**Inositol phosphorylceramide glucuronosyltransferase 1 (IPUT1), Arabidopsis thaliana [Q8GWB7]**

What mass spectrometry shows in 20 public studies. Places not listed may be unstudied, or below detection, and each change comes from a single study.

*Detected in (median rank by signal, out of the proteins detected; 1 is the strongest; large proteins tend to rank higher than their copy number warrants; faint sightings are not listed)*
seed — no. 3000 of 7800 (1 study)
root — no. 3300 of 6600 (5 studies, 1300 to 3900)
seedling — no. 3000 of 5000 (7 studies, 2100 to 4000)
whole plant — no. 2900 of 4600 (3 studies, 2400 to 3000)
shoot — no. 3100 of 4800 (2 studies, 2300 to 3900)
cell suspension culture — no. 3400 of 4800 (1 study)

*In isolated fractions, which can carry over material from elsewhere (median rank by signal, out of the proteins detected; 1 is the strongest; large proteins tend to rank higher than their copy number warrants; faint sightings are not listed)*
seed, polysomes — no. 580 of 5300 (1 study)
seed, monosomes — no. 750 of 6300 (1 study)
root, plasma membrane — no. 670 of 4800 (1 study)

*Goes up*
pNHP1 line vs wild type — leaves of 28-day-old Arabidopsis thaliana plants — 2.4-fold (n=3)
pNHP2 line vs wild type — leaves of 28-day-old Arabidopsis thaliana plants — 2.6-fold (n=3)
bpg2-2 mutant vs wild type — 3-day-old Arabidopsis thaliana seedlings — 3.7-fold (n=3)

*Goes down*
imbibed (48 h) vs after-ripened seeds, monosomal fraction — seeds of Arabidopsis thaliana accession Col-0 — 6.1-fold (n=3)
imbibed (48 h) vs after-ripened seeds, monosomal fraction — seeds of Arabidopsis thaliana accession Cvi-0 — 6-fold (n=3)
Cvi-0 vs Col-0, imbibed seeds, polysomal fraction — seeds of Arabidopsis thaliana accession Cvi-0 vs seeds of Arabidopsis thaliana accession Col-0 — 1.8-fold (n=3)
24 h white light vs 0 h (etiolated) — whole seedlings of Arabidopsis thaliana Col-0 grown 3 days in the dark — 1.7-fold (n=3)
48 h white light vs 0 h (etiolated) — whole seedlings of Arabidopsis thaliana Col-0 grown 3 days in the dark — 3.1-fold (n=3)
72 h white light vs 0 h (etiolated) — whole seedlings of Arabidopsis thaliana Col-0 grown 3 days in the dark — 4.8-fold (n=3)
96 h white light vs 0 h (etiolated) — whole seedlings of Arabidopsis thaliana Col-0 grown 3 days in the dark — 4.7-fold (n=3)